## Gallus gallus MPN domain-containing protein (FAM175B)

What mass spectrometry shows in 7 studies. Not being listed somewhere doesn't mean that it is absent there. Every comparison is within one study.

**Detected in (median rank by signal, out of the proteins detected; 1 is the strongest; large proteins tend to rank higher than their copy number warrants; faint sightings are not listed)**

bursa of Fabricius (Gallus gallus with Reticuloendotheliosis virus)  rank 1800 of 5600 (1 study)
DT40 cells  rank 2300 of 5100 (2 studies, 1900 to 2600)
midbrain  rank 2600 of 5800 (1 study)
brain  rank 2800 of 6300 (1 study)
chondrogenic micromass culture  rank 3900 of 5900 (1 study)

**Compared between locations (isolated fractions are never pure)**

Gallus gallus embryo cells | migrasomes (collagen) vs cell body | 1.5× lower (n=3)
Gallus gallus embryo cells | migrasomes (trypsin) vs cell body | 1.5× lower (n=2)